**Saccharomyces cerevisiae YPL109C ABC1 family protein YPL109C, mitochondrial**

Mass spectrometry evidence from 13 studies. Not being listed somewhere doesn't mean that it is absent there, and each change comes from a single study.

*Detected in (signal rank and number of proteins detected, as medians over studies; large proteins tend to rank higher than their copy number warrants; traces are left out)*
cultured cells [no. 2200 of 3900 (7 studies, 1600 to 3100)]

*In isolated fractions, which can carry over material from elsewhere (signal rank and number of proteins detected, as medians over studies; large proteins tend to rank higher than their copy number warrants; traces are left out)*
cultured cells, mitochondria [no. 600 of 2800 (1 study)]

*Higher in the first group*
ethanol vs glucose as carbon source, wild type, in Saccharomyces cerevisiae cells: quantified only in WT ethanol (n=4)
oleate vs glucose as carbon source, in whole cells of Saccharomyces cerevisiae strain BY4741: 5.8-fold (n=4)

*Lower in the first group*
glycerol-evolved clones vs parental strain, grown in the glycerol evolution medium, in diploid wine yeast Saccharomyces cerevisiae cultures grown in the glycerol evolution medium (glycerol, phenylalanine, threonine): 1.8-fold (n=3)
Sam37 S194E,S199E,T201E phosphomimetic mutant vs wild type, both at 37 °C, in mitochondria isolated from Saccharomyces cerevisiae YPH499 cells: 1.9-fold (n=4)

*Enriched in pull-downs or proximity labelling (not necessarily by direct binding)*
ALFA-tagged Lcb1 lacking transmembrane helix 1 pull-down vs untagged control pull-down, in anti-ALFA pull-downs from Saccharomyces cerevisiae cells: quantified only in Lcb1 ΔTM1 (n=3)
Phb2-FLAG pull-down vs untagged wild-type control, LDS elution, in anti-FLAG pull-downs from lysed mitochondria of Saccharomyces cerevisiae: 5.7-fold (n=3)
intermembrane space APEX vs no APEX, wild type, in streptavidin pull-downs of biotinylated proteins from isolated mitochondria of Saccharomyces cerevisiae: quantified only in WT IMS-APEX (n=4)